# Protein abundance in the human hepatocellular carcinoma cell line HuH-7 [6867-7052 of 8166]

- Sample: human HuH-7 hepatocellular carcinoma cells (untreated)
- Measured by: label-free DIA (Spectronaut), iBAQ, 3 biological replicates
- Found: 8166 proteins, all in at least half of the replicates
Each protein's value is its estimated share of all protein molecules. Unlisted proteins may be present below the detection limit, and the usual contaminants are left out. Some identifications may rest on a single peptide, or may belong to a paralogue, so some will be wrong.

| gene | share (ppm) |
| --- | --- |
| C15orf39 | 0.94 |
| CYP1B1 | 0.94 |
| NPAT | 0.94 |
| PAQR9 | 0.93 |
| RCHY1 | 0.93 |
| ATG2B | 0.93 |
| RAP1GAP | 0.93 |
| TCEAL1 | 0.93 |
| DCAF15 | 0.93 |
| ATAD5 | 0.93 |
| BCAS3 | 0.92 |
| FLRT2 | 0.92 |
| ZNF292 | 0.92 |
| TAP1 | 0.92 |
| FBRS | 0.92 |
| ASB1 | 0.92 |
| ALS2 | 0.92 |
| PRR12 | 0.92 |
| SORL1 | 0.92 |
| CCSER1 | 0.92 |
| AMIGO2 | 0.92 |
| APBB1 | 0.92 |
| DNAJC30 | 0.92 |
| CCDC102A | 0.92 |
| TCF3 | 0.91 |
| IL17RA | 0.91 |
| ZHX3 | 0.91 |
| ASB3 | 0.91 |
| WDCP | 0.91 |
| RSPRY1 | 0.91 |
| CACUL1 | 0.91 |
| SENP1 | 0.91 |
| COMMD7 | 0.91 |
| MBTPS2 | 0.91 |
| CDKN2C | 0.91 |
| SELENOK | 0.91 |
| SMOC1 | 0.9 |
| AGXT | 0.9 |
| CCDC186 | 0.9 |
| TGFBR1 | 0.9 |
| SIK2 | 0.9 |
| EDIL3 | 0.9 |
| THAP4 | 0.9 |
| ARHGEF17 | 0.9 |
| SLC30A6 | 0.9 |
| ATG4A | 0.9 |
| PXK | 0.89 |
| D2HGDH | 0.89 |
| PMS2 | 0.88 |
| ARHGEF5 | 0.88 |
| PKD2 | 0.88 |
| N4BP2 | 0.88 |
| GIGYF1 | 0.88 |
| AFG1L | 0.88 |
| THAP12 | 0.88 |
| TRIM21 | 0.88 |
| CD58 | 0.88 |
| FERMT3 | 0.88 |
| MAN2A2 | 0.87 |
| PDP2 | 0.87 |
| TGFB2 | 0.87 |
| FAM118A | 0.87 |
| RNF11 | 0.87 |
| NDUFAF8 | 0.87 |
| METTL21A | 0.87 |
| ULK1 | 0.87 |
| NPRL3 | 0.87 |
| BSCL2 | 0.87 |
| FBP1 | 0.86 |
| EPC2 | 0.86 |
| SLC16A10 | 0.86 |
| ATG14 | 0.86 |
| IFT122 | 0.86 |
| FBXW8 | 0.86 |
| MARCHF7 | 0.86 |
| PIEZO1 | 0.86 |
| B3GNTL1 | 0.86 |
| MED26 | 0.86 |
| NAAA | 0.86 |
| ZNF512B | 0.85 |
| AP5S1 | 0.85 |
| ST3GAL4 | 0.85 |
| PPP1R35 | 0.85 |
| SENP6 | 0.85 |
| CCM2 | 0.85 |
| KBTBD6 | 0.85 |
| AGTPBP1 | 0.85 |
| JMJD4 | 0.85 |
| KLF3 | 0.84 |
| AKAP11 | 0.84 |
| GMIP | 0.84 |
| C7orf25 | 0.84 |
| IRS2 | 0.84 |
| ATAT1 | 0.84 |
| PLD2 | 0.84 |
| ZFC3H1 | 0.83 |
| MAD2L1BP | 0.83 |
| TM7SF3 | 0.83 |
| PLEKHO2 | 0.83 |
| ARHGAP11A | 0.83 |
| LRRC8E | 0.83 |
| NTHL1 | 0.83 |
| RALGAPA1 | 0.83 |
| SHROOM1 | 0.83 |
| NRP2 | 0.83 |
| ENC1 | 0.82 |
| HERC1 | 0.82 |
| CACFD1 | 0.82 |
| ARHGAP19 | 0.82 |
| CARD19 | 0.82 |
| PLXNA4 | 0.81 |
| SNAPC1 | 0.81 |
| SLC25A33 | 0.81 |
| USP1 | 0.81 |
| SIDT2 | 0.81 |
| MMP24OS | 0.81 |
| SLC6A8 | 0.81 |
| ACSM3 | 0.81 |
| SLC9A6 | 0.81 |
| RASA2 | 0.81 |
| MTHFR | 0.8 |
| NEO1 | 0.8 |
| PTOV1 | 0.8 |
| SDR39U1 | 0.8 |
| BTBD2 | 0.8 |
| ERN1 | 0.8 |
| NIBAN1 | 0.8 |
| KLHL12 | 0.8 |
| QSER1 | 0.79 |
| PIAS1 | 0.79 |
| MAP2 | 0.79 |
| IRAK2 | 0.79 |
| UNC119 | 0.79 |
| MIF4GD | 0.79 |
| HDAC8 | 0.79 |
| ALG8 | 0.79 |
| PRSS8 | 0.79 |
| ADARB1 | 0.78 |
| NTAQ1 | 0.78 |
| PIK3CB | 0.78 |
| ARHGAP21 | 0.78 |
| COA1 | 0.78 |
| AKIRIN2 | 0.78 |
| ZNFX1 | 0.78 |
| CABIN1 | 0.78 |
| MTSS1 | 0.78 |
| TBC1D2 | 0.77 |
| DFFB | 0.77 |
| DVL1 | 0.77 |
| CIAO3 | 0.77 |
| ERCC4 | 0.77 |
| NBEAL1 | 0.77 |
| EIF2AK4 | 0.77 |
| KCTD10 | 0.77 |
| UNC93B1 | 0.77 |
| HPDL | 0.77 |
| ZNF609 | 0.76 |
| PRSS23 | 0.76 |
| FIG4 | 0.76 |
| FAM89A | 0.76 |
| L3MBTL2 | 0.76 |
| ZNF219 | 0.76 |
| R3HCC1L | 0.76 |
| VEZT | 0.76 |
| DENND2B | 0.76 |
| KAT6A | 0.76 |
| SUFU | 0.76 |
| DYNLT3 | 0.75 |
| P3H3 | 0.75 |
| AP5B1 | 0.75 |
| KCNIP4 | 0.75 |
| FOXRED2 | 0.75 |
| DENND6A | 0.75 |
| DIPK1A | 0.75 |
| DROSHA | 0.75 |
| SLC5A3 | 0.75 |
| FRY | 0.74 |
| COQ8B | 0.74 |
| FAM13A | 0.74 |
| NAV1 | 0.74 |
| MT-ND5 | 0.74 |
| PALM | 0.74 |
| FBXW9 | 0.74 |
| DUSP22 | 0.74 |
| RAPGEF1 | 0.74 |
| STON2 | 0.73 |